**Homo sapiens SLC66A3 (Solute carrier family 66 member 3)**

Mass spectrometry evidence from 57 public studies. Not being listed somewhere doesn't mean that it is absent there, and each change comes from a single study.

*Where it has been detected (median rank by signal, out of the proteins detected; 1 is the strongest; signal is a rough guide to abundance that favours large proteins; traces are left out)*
- adrenal gland	#1300 of 6300 (1 study)
- mature monocyte-derived dendritic cells	#1700 of 3800 (1 study)
- iPSC-derived midbrain progenitor cells	#2400 of 6700 (1 study)
- skin fibroblasts	#2200 of 5000 (2 studies, 2100 to 2300)
- monocyte-derived mature dendritic cells (Homo sapiens with Human alphaherpesvirus 1)	#2000 of 3900 (1 study)
- ovarian tumor	#3000 of 8900 (1 study)
- iPSC-derived macrophages	#3100 of 9100 (1 study)
- breast	#2800 of 7300 (1 study)
- H441 cells	#2900 of 7600 (1 study)
- trophectoderm-like cells	#3200 of 8600 (1 study)
- anterior lens capsule	#2600 of 5500 (1 study)
- monocyte-derived mature dendritic cells	#2200 of 3900 (1 study)
- A549 cells	#3300 of 7900 (5 studies, 1700 to 5900)
- blood outgrowth endothelial cells	#3400 of 8300 (1 study)
- monocyte-derived mature dendritic cells (Homo sapiens with Human alphaherpesvirus 2)	#2600 of 3900 (1 study)
- liver endothelial cells	#3800 of 8400 (1 study)
- cardiac endothelial cells	#4000 of 8400 (1 study)
- valve interstitial cells	#3800 of 7600 (1 study)
- liver	#3100 of 4900 (2 studies, 2900 to 3200)
- CD4+ T cells	#3900 of 7700 (2 studies, 3200 to 4500)
- liver metastasis	#3700 of 7000 (1 study)
- MV4-11 cells	#4200 of 8400 (2 studies, 3700 to 4800)
- kidney endothelial cells	#4300 of 8500 (1 study)
- lung endothelial cells	#4300 of 8500 (1 study)
- hepatic stellate cells	#3800 of 6400 (1 study)
- monocyte-derived macrophages	#3400 of 5100 (2 studies, 2900 to 3900)
- MCF-7 cells	#4200 of 7700 (2 studies, 3400 to 5000)
- thoracic aorta	#4000 of 6800 (1 study)
- synovial fibroblasts	#3800 of 6000 (1 study)
- aortic endothelial cells	#4600 of 8600 (1 study)
- HUVEC	#4700 of 8900 (2 studies, 4600 to 4800)
- brain endothelial cells	#4600 of 8500 (1 study)
- colorectal tumor	#5100 of 10000 (1 study)
- iPSC-derived endothelial cells	#4300 of 6700 (1 study)
- induced pluripotent stem cells	#4500 of 7600 (2 studies, 4100 to 5000)
- dermal fibroblasts	#4400 of 7100 (2 studies, 3700 to 5200)
- jejunal mucosa	#4300 of 6400 (1 study)
- exocrine pancreas parenchyma	#4100 of 5900 (1 study)
- jejunal enterocytes	#4200 of 6200 (1 study)
- N/TERT-1 keratinocytes	#4500 of 6900 (1 study)
- jejunal enteroids	#4500 of 6700 (1 study)
- HCT116 cells	#5100 of 8500 (2 studies)
- microglia	#4700 of 7200 (1 study)
- endothelial colony forming cells	#5100 of 8300 (1 study)
- HMy2.C1R cells	#5000 of 7700 (1 study)
- liver sinusoidal endothelial cells	#4700 of 6800 (1 study)
- pancreatic tumor	#5300 of 7600 (1 study)
- iPSC-derived cardiomyocytes	#7500 of 11000 (1 study)

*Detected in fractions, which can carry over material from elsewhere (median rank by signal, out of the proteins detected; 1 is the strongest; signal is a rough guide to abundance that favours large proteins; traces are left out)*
- lung, extracellular vesicles	#410 of 1800 (1 study)

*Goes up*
- osteogenic induction for 14 days vs growth medium (day 0), mock control cells, in human ASC/TERT1 adipose-derived mesenchymal stem cells carrying an empty vector: quantified only in mock day 14 (n=3)
- rosiglitazone vs solvent control, in adipocytes differentiated in culture from stromal vascular fraction cells of human subcutaneous adipose tissue: 2-fold (n=7)
- gefitinib-resistant HCC827/GR vs parental HCC827, in human HCC827 lung adenocarcinoma cells: 1.6-fold (n=3)
- Inflachromene (5 days) vs untreated, in proliferative early-passage human IMR90 lung fibroblasts: 1.6-fold (n=3)
- serum starvation (0.01% FBS, 1 day) vs complete medium, in proliferative early-passage human IMR90 lung fibroblasts: 2.3-fold (n=3)
- compound T (48 h) vs DMSO, in human LNCaP cells: 2.6-fold (n=3)
- tamoxifen-resistant (TAMR) cells with 4-hydroxytamoxifen vs parental cells in normal medium, in human MCF7 breast cancer cells: 1.8-fold (n=3)
- compound T (48 h) vs DMSO, in human NCI-H660 cells: 1.6-fold (n=3)
- RMC-7977 (168 h) vs DMSO, in human PANC-1 pancreatic cancer cells: 2.3-fold (n=3)
- 500 nM brequinar (7 days) vs DMSO, in human PaTu-8902 pancreatic cancer cells: 1.8-fold (n=3)
- 5 uM brequinar (7 days) vs DMSO, in human PaTu-8902 pancreatic cancer cells: 2.4-fold (n=3)
- differentiation for 10 days vs undifferentiated, wild type, in human SH-SY5Y neuroblastoma cells: 1.8-fold (n=3)
- TBXT-inhibiting DARPin D4 vs control DARPin E3_5, both with IGFBP3 knockout, in human UM-Chor1 chordoma cells expressing Cas9: 2-fold (n=3)

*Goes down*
- neoplastic parenchyma vs histologically healthy acinar parenchyma, in microdissected parenchymal regions of pancreas from pancreatic ductal adenocarcinoma patients: 2.1-fold (n=9)
- iPSC 201B7 vs parental dermal fibroblasts, in human induced pluripotent stem cells 201B7 vs human dermal fibroblasts HDF1388 in culture: 3.8-fold (n=3)

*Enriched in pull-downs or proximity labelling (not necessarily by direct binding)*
- 673A-Ald probe pull-down vs DMSO no-probe control, in streptavidin pull-downs from human cells with doxycycline-induced NRAS Q61R expression after 14 days of senescence induction: quantified only in 673A-Ald probe (n=4)
- 673A-MA probe pull-down vs DMSO no-probe control, in streptavidin pull-downs from human cells with doxycycline-induced NRAS Q61R expression after 14 days of senescence induction: quantified only in 673A-MA probe (n=4)

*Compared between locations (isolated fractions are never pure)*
- blood outgrowth endothelial cells vs umbilical vein endothelial cells, both untreated, in Homo sapiens: 1.7-fold higher (n=3)
- cultured fibroblasts vs cultured keratinocytes, in Homo sapiens: quantified only in fibroblasts (n=5)
- fibroblast-like synoviocytes vs mesenchymal stromal cells, in Homo sapiens: 2.1-fold higher (n=5)